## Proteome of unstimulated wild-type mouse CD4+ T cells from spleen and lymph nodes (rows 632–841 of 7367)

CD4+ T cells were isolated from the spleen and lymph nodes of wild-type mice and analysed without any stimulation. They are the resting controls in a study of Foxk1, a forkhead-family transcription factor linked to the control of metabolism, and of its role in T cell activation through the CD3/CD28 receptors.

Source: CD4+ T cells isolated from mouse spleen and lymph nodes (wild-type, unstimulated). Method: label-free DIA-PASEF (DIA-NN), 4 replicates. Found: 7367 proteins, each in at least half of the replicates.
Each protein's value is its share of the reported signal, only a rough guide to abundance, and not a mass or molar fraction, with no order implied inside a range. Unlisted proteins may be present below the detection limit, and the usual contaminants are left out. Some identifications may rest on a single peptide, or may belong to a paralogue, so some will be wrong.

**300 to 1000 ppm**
ATPase family gene 2 protein homolog A (Afg2a)
Rho guanine nucleotide exchange factor 1 (Arhgef1)
Barrier-to-autointegration factor (Banf1)
Bcl-2-associated transcription factor 1 (Bclaf1)
MICOS complex subunit Mic19 (Chchd3)
UMP-CMP kinase (Cmpk1)
Cleavage and polyadenylation specificity factor subunit 6 (Cpsf6)
Cathepsin B (Ctsb)
NADH-cytochrome b5 reductase 3 (Cyb5r3)
Bifunctional glutamate/proline--tRNA ligase (Eprs1)
Peptidyl-prolyl cis-trans isomerase FKBP4 (Fkbp4)
Glutathione reductase, mitochondrial (Gsr)
Histidine--tRNA ligase, cytoplasmic (Hars1)
Signal peptide peptidase (Hm13)
Heterogeneous nuclear ribonucleoprotein A0 (Hnrnpa0)
Inactive hydroxysteroid dehydrogenase-like protein 1 (Hsdl1)
MICOS complex subunit Mic60 (Immt)
Dual specificity mitogen-activated protein kinase kinase 1 (Map2k1)
Muscleblind-like protein 1 (Mbnl1)
DNA replication licensing factor MCM2 (Mcm2)
DNA replication licensing factor MCM5 (Mcm5)
Myosin regulatory light chain 11 (Myl11)
Myosin, light chain 12A, regulatory, non-sarcomeric (Myl12a)
NAD(P)H-hydrate epimerase (Naxe)
NADH dehydrogenase [ubiquinone] 1 alpha subcomplex subunit 12 (Ndufa12)
Vesicle-fusing ATPase (Nsf)
Phosphoglucomutase-1 (Pgm1)
Phosphatidylinositol transfer protein alpha isoform (Pitpna)
Peptidyl-prolyl cis-trans isomerase D (Ppid)
Polyglutamine-binding protein 1 (Pqbp1)
26S proteasome regulatory subunit 4 (Psmc1)
26S proteasome regulatory subunit 8 (Psmc5)
26S proteasome non-ATPase regulatory subunit 6 (Psmd6)
Prostaglandin E synthase 3 (Ptges3)
Ras association domain-containing protein 2 (Rassf2)
Succinate dehydrogenase [ubiquinone] iron-sulfur subunit, mitochondrial (Sdhb)
Splicing factor 3A subunit 3 (Sf3a3)
Sideroflexin-3 (Sfxn3)
SH3 domain-binding protein 1 (Sh3bp1)
Protein SON (Son)
Very-long-chain enoyl-CoA reductase (Tecr)
Protein disulfide-isomerase TMX3 (Tmx3)
Translationally-controlled tumor protein (Tpt1)
Multifunctional methyltransferase subunit TRM112-like protein (Trmt112)
BUB3-interacting and GLEBS motif-containing protein ZNF207 (Znf207)

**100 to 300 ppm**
Medium-chain specific acyl-CoA dehydrogenase, mitochondrial (Acadm)
Short-chain specific acyl-CoA dehydrogenase, mitochondrial (Acads)
Very long-chain specific acyl-CoA dehydrogenase, mitochondrial (Acadvl)
Acyl-coenzyme A thioesterase 9, mitochondrial (Acot9)
Acylphosphatase-1 (Acyp1)
Alpha-adducin (Add1)
Adenosine kinase (Adk)
S-adenosylhomocysteine hydrolase-like protein 1 (Ahcyl1)
Delta-1-pyrroline-5-carboxylate dehydrogenase, mitochondrial (Aldh4a1)
Annexin A11 (Anxa11)
AP-2 complex subunit sigma (Ap2s1)
Biliverdin reductase A (Blvra)
Bromodomain-containing protein 4 (Brd4)
Calcyclin-binding protein (Cacybp)
Cullin-associated NEDD8-dissociated protein 1 (Cand1)
Calpain small subunit 1 (Capns1)
Calpastatin (Cast)
Cell division cycle and apoptosis regulator protein 1 (Ccar1)
T-cell surface glycoprotein CD3 delta chain (Cd3d)
Cyclin-dependent kinase 4 (Cdk4)
Chromatin target of PRMT1 protein (Chtop)
Cytosolic non-specific dipeptidase (Cndp2)
2',3'-cyclic-nucleotide 3'-phosphodiesterase (Cnp)
Collagen alpha-1(I) chain (Col1a1)
Collagen alpha-2(VI) chain (Col6a2)
Coatomer subunit beta' (Copb2)
Coatomer subunit gamma-1 (Copg1)
Coronin-1C (Coro1c)
Coronin-7 (Coro7)
Cytokine receptor-like factor 3 (Crlf3)
Tyrosine-protein kinase CSK (Csk)
Cysteine and glycine-rich protein 1 (Csrp1)
C-terminal-binding protein 1 (Ctbp1)
Transcriptional repressor CTCF (Ctcf)
Spliceosome-associated protein CWC15 homolog (Cwc15)
Dolichyl-diphosphooligosaccharide--protein glycosyltransferase subunit DAD1 (Dad1)
DAZ-associated protein 1 (Dazap1)
Acyl-CoA-binding protein (Dbi)
RNA helicase (Ddx23)
Probable ATP-dependent RNA helicase DDX46 (Ddx46)
Dedicator of cytokinesis protein 8 (Dock8)
Enoyl-CoA delta isomerase 1, mitochondrial (Eci1)
Eukaryotic translation initiation factor 3 subunit E (Eif3e)
Eukaryotic translation initiation factor 3 subunit G (Eif3g)
Eukaryotic translation initiation factor 3 subunit I (Eif3i)
Eukaryotic translation initiation factor 3 subunit L (Eif3l)
Eukaryotic translation initiation factor 4E (Eif4e)
Engulfment and cell motility protein 1 (Elmo1)
Elongin-B (Elob)
Epoxide hydrolase 1 (Ephx1)
Protein FAM107B (Fam107b)
Fumarate hydratase, mitochondrial (Fh)
Mitochondrial fission 1 protein (Fis1)
Ferritin heavy chain (Fth1)
FYN-binding protein 1 (Fyb1)
Glucose-6-phosphate 1-dehydrogenase X (G6pdx)
Trifunctional purine biosynthetic protein adenosine-3 (Gart)
ARF GTPase-activating protein GIT2 (Git2)
Lactoylglutathione lyase (Glo1)
Glutaminase kidney isoform, mitochondrial (Gls)
Glia maturation factor gamma (Gmfg)
Glycosylphosphatidylinositol-anchored molecule-like (Gml)
Glutathione peroxidase 1 (Gpx1)
Eukaryotic peptide chain release factor GTP-binding subunit ERF3A (Gspt1)
Glutathione S-transferase P 1 (Gstp1)
Hepatoma-derived growth factor-related protein 2 (Hdgfl2)
Hepatocyte growth factor-regulated tyrosine kinase substrate (Hgs)
High mobility group protein B3 (Hmgb3)
Heterogeneous nuclear ribonucleoprotein R (Hnrnpr)
Basement membrane-specific heparan sulfate proteoglycan core protein (Hspg2)
Immunity-related GTPase family M protein 3 (Igtp)
Phosphatidylinositol 3,4,5-trisphosphate 5-phosphatase 1 (Inpp5d)
IST1 homolog (Ist1)
Integrin alpha-L (Itgal)
Isovaleryl-CoA dehydrogenase, mitochondrial (Ivd)
Lysine--tRNA ligase (Kars1)
Keratin, type II cytoskeletal 8 (Krt8)
Galectin-9 (Lgals9)
Protein LSM14 homolog A (Lsm14a)
Mitogen-activated protein kinase 1 (Mapk1)
S-adenosylmethionine synthase isoform type-2 (Mat2a)
Microfibrillar-associated protein 1A (Mfap1a/Mfap1b)
Mannosyl-oligosaccharide glucosidase (Mogs)
Monofunctional C1-tetrahydrofolate synthase, mitochondrial (Mthfd1l)
Myosin-1 (Myh1)
N-alpha-acetyltransferase 15, NatA auxiliary subunit (Naa15)
NADH dehydrogenase [ubiquinone] 1 alpha subcomplex subunit 9, mitochondrial (Ndufa9)
NADH dehydrogenase [ubiquinone] 1 beta subcomplex subunit 3 (Ndufb3)
Protein NipSnap homolog 1 (Nipsnap1)
Protein NipSnap homolog 3B (Nipsnap3b)
Nucleoside diphosphate kinase B (Nme2)
H/ACA ribonucleoprotein complex subunit 3 (Nop10)
Nuclear migration protein nudC (Nudc)
Nuclear pore membrane glycoprotein 210 (Nup210)
Nucleoporin NUP35 (Nup35)
2-oxoglutarate dehydrogenase complex component E1 (Ogdh)
Bifunctional phosphoribosylaminoimidazole carboxylase/phosphoribosylaminoimidazole succinocarboxamide synthetase (Paics)
Programmed cell death protein 10 (Pdcd10)
Programmed cell death 6-interacting protein (Pdcd6ip)
Pyruvate dehydrogenase E1 component subunit beta, mitochondrial (Pdhb)
Phosphoribosylformylglycinamidine synthase (Pfas)
ATP-dependent 6-phosphofructokinase, platelet type (Pfkp)
Glycerol-3-phosphate phosphatase (Pgp)
Membrane-associated progesterone receptor component 1 (Pgrmc1)
Phosphatidylinositol 3-kinase C2 domain-containing subunit gamma (Pik3c2g)
Phosphatidylinositol 3-kinase regulatory subunit alpha (Pik3r1)
5'-3' exonuclease PLD3 (Pld3)
DNA-directed RNA polymerase II subunit RPB2 (Polr2b)
Inorganic pyrophosphatase (Ppa1)
Peptidyl-prolyl cis-trans isomerase B (Ppib)
Peptidyl-prolyl cis-trans isomerase F, mitochondrial (Ppif)
Protein phosphatase 1 regulatory subunit 12A (Ppp1r12a)
Thioredoxin-dependent peroxide reductase, mitochondrial (Prdx3)
cAMP-dependent protein kinase type I-alpha regulatory subunit (Prkar1a)
Glucosidase 2 subunit beta (Prkcsh)
Protein arginine N-methyltransferase 1 (Prmt1)
U4/U6 small nuclear ribonucleoprotein Prp3 (Prpf3)
Phosphoribosyl pyrophosphate synthase-associated protein 2 (Prpsap2)
Proteasome subunit alpha type-3 (Psma3)
26S proteasome regulatory subunit 7 (Psmc2)
26S proteasome non-ATPase regulatory subunit 2 (Psmd2)
26S proteasome non-ATPase regulatory subunit 7 (Psmd7)
Parathymosin (Ptms)
Receptor-type tyrosine-protein phosphatase beta (Ptprb)
Partner of Y14 and mago (Pym1)
Ras-related protein Rab-8A (Rab8a)
mRNA export factor (Rae1)
Proto-oncogene c-Rel (Rel)
RNA-binding protein with serine-rich domain 1 (Rnps1)
Dolichyl-diphosphooligosaccharide--protein glycosyltransferase subunit 2 (Rpn2)
Small ribosomal subunit protein eS24 (Rps24)
Phosphatidylinositol-3-phosphatase SAC1 (Sacm1l)
Scaffold attachment factor B1 (Safb)
Histone deacetylase complex subunit SAP18 (Sap18)
Septin-1 (Septin1)
Septin-11 (Septin11)
Splicing factor 3A subunit 2 (Sf3a2)
Splicing factor 3B subunit 5 (Sf3b5)
Sphingosine-1-phosphate lyase 1 (Sgpl1)
Mitochondrial 2-oxoglutarate/malate carrier protein (Slc25a11)
SWI/SNF-related matrix-associated actin-dependent regulator of chromatin subfamily A member 4 (Smarca4)
SWI/SNF complex subunit SMARCC2 (Smarcc2)
Structural maintenance of chromosomes protein 3 (Smc3)
Single-stranded DNA-binding protein, mitochondrial (Ssbp1)
Serine/threonine-protein kinase 26 (Stk26)
Transcription elongation regulator 1 (Tcerg1)
Serotransferrin (Tf)
T-cell-specific guanine nucleotide triphosphate-binding protein 2 (Tgtp2/Tgtp1)
Thrombospondin-1 (Thbs1)
Thimet oligopeptidase (Thop1)
THUMP domain-containing protein 1 (Thumpd1)
Thioredoxin-related transmembrane protein 1 (Tmx1)
Mitochondrial import receptor subunit TOM34 (Tomm34)
Tropomyosin alpha-4 chain (Tpm4)
Nucleoprotein TPR (Tpr)
Transformer-2 protein homolog beta (Tra2b)
Telomerase RNA component interacting RNase (Trir)
Translin (Tsn)
Pre-rRNA-processing protein TSR1 homolog (Tsr1)
Titin (Ttn)
Thioredoxin-like protein 1 (Txnl1)
U2 snRNP-associated SURP motif-containing protein (U2surp)
Serine/threonine-protein kinase VRK1 (Vrk1)
5'-3' exoribonuclease 2 (Xrn2)
Tyrosine-protein kinase ZAP-70 (Zap70)